Rattus norvegicus Tapbpl – TAP binding protein-like

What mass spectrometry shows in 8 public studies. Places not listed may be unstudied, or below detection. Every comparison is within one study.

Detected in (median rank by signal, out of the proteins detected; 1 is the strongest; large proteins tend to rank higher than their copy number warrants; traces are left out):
neurointermediate lobe of pituitary [#2800 of 7800 (1 study)]
heart [#2600 of 6700 (1 study)]
INS-1E cells [#3400 of 10000 (1 study)]
cultured neuronal cells [#2900 of 6300 (1 study)]

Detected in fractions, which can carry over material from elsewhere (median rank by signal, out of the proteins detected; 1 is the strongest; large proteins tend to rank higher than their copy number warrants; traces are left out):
liver, microsomes [#1000 of 5400 (1 study)]
INS-1E cells, membranes [#1800 of 9300 (1 study)]

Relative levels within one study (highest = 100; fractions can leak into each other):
fractions of INS-1E cells: membranes 100, nucleus 44, whole 39

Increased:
hippocampus of 8.5-month-old male rats | NHE6 knockout vs wild type | 1.4× (n=7)
neonatal rat ventricular myocytes in culture | Tbx18 transduction vs GFP transduction | 1.6× (n=5)

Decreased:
membrane-enriched fraction of rat L6 myoblast cell line differentiated into myotubes | 3 days of differentiation vs undifferentiated myoblasts | 1.3× (n=3)

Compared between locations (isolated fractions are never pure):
Rattus norvegicus INS-1E cells | membrane fraction vs total lysate | 2× higher (n=3)